**A0A0D3EDR5 (Germin-like protein), Brassica oleracea**

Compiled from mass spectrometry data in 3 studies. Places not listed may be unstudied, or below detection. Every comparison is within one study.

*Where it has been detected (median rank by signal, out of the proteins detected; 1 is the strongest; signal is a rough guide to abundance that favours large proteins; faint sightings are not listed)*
• leaf: #940 of 5200 (1 study)

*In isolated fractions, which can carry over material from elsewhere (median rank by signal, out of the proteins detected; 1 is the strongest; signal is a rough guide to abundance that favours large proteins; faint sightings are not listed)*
• apoplast, extracellular vesicles: #51 of 890 (1 study)
• oral secretion, regurgitant (Pieris brassicae with Brassica oleracea): #90 of 480 (1 study)